== Cytochrome P450 72A11 (CYP72A11) in Arabidopsis thaliana ==

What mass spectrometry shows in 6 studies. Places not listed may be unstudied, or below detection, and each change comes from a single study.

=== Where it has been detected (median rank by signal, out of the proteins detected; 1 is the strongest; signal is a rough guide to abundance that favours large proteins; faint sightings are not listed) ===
• leaf epidermis (Arabidopsis thaliana with Fusarium graminearum): rank 2500 of 3600 (1 study)
• seedling: rank 3700 of 6800 (1 study)
• root: rank 3200 of 4800 (1 study)

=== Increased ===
• Cvi-0 vs Col-0, imbibed seeds, monosomal fraction, in seeds of Arabidopsis thaliana accession Cvi-0 vs seeds of Arabidopsis thaliana accession Col-0: 2.9× (n=3)
• var1-1 mutant vs wild type, under cold stress at 12 °C, in whole Arabidopsis thaliana plants: 2.2× (n=3)

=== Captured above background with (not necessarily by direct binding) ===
• TurboID-ROP6 pull-down vs TurboID-YFP alone, both mock-treated, in streptavidin pull-downs from 7-day-old Arabidopsis thaliana seedlings expressing TurboID-Venus-ROP6 vs streptavidin pull-downs from 7-day-old Arabidopsis thaliana seedlings expressing TurboID-YFP: quantified only in ROP6 mock (n=3)